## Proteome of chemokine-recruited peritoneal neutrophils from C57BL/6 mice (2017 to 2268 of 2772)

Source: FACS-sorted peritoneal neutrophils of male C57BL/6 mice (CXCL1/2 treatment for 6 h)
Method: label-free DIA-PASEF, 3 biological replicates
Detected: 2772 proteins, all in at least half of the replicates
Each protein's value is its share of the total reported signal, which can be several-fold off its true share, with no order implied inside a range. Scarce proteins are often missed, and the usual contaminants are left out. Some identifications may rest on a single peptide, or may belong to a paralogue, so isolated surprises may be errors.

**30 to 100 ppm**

Acad8
Acat2
Acsl4
Aimp2
Akt2
Alad
Alcam
Aldh18a1
Armc6
Asns
Asph
Atl3
Atp5f1e
B4galnt1
Baz1a
Baz1b
Bltp3b
Bnc1
Bpnt1
C1qb
Capn2
Cav1
Cbr4
Cbx5
Ccdc22
Cd37
Cd47
Cd93
Cds2
Celf1
Cep250
Cers2
Cfh
Chd1
Chmp2b
Chtop
Ckap5
Clec12a
Clec2d/Clec2g
Cmas
Cnga2
Cnp
Commd7
Creld2
Crtc3
Cryab
Ctbs
Daglb
Dazap1
Diaph2
Dkc1
Dnajb11
Dnajc7
Dnase2
Dock10
Dock5
Drg1
Eed
Eif4g3
Emc7
Eml3
Enpp4
env
Epn1
Epx
Ercc6l2
Exoc7
F2
Fcho2
Fhip2a
Fnta
Fry
Galns
Gatd3
Gbf1
Gbp2
Gbp2b
Gc
Glrx3
Gnas
Gns
Golgb1
Gphn
Gpr84
Gtpbp4
Gusb
Hadh
Heca
Hectd3
Hgfac
Hkdc1
Hpf1
Htatip2
Hvcn1
Ighv4-1
Ilf2
Inf2
Inip
Ints5
Isyna1
Itih5
Itpr3
Itprip
Jade3
Keap1
Khk
Lactb
Lonp1
Lrch3
Lrpap1
Lrpprc
Lrrc25
Lrrk2
Lsm12
Lsm8
Ltb4r
Manf
Map2k4
Map4k2
Mfsd10
Mlkl
Mrpl12
Mrpl53
Mtfr1l
Mtmr9
Myd88
Myh13
Myo1d
Myo9b
Nagk
Naip2
Ncapg
Ndufb9
Ndufs2
Nedd4
Nfkb2
Nlrp3
Nmt1
Notch2
Npepl1
Nploc4
Nr3c1/Nr3c2
Nub1
Nudt16
Nup155
Nup160
Optn
Osbpl11
Osbpl7
Oxr1
Pcbp2
Pcca
Pdhb
Pdk3
Pdpk1
Pef1
Picalm
Pitrm1
Pklr
Pkn1
Plcl2
Plin2
Plrg1
Pls3
Plxdc2
Pold1
Pon3
Ppef2
Ppp2r1b
Ppwd1
Prpf31
Prrc1
Psmg1
Ptrh2
Rab35
Rab43
Rab5b
Rgs14
Rin3
Rmdn1
Rnf114
Rpl22l1
Rpl36a
Rps27l
Rps6ka2
Rps6kb1
Rps6kb2
Runx1
Sbf1
Scaf8
Sec11a
Selenof
Sf3b6
Sh2d3c
Sh3gl1
Smarca2
Smarcb1
Smpd2
Snrpf
Sntb2
Snx27
Snx3
Sp140
Spag9
Spata22
Spcs3
Sphk2
Srpk2/Srpk1/Srpk3
Srsf11
Ssr3
Stambp
Stard5
Stk16
Strn3
Stt3a
Stx7
Sucla2
Swap70
Syne2
Synj2bp
Tap1
Tbc1d1
Tbc1d15
Tbcd
Tlr13
Tmed3
Tmx3
Tprg1l
Tpsb2
Trem1
Triap1
Trip13
Trmt1l
Ube3a
Ubl4a
Ubxn1
Umps
Use1
Usp4
Vbp1
Vps33b
Washc2
Wdr11
Wdr45
Xdh
Xrn2
Yars1
Zc3hav1
Zcchc8
Zmym2
Znf22
Znf326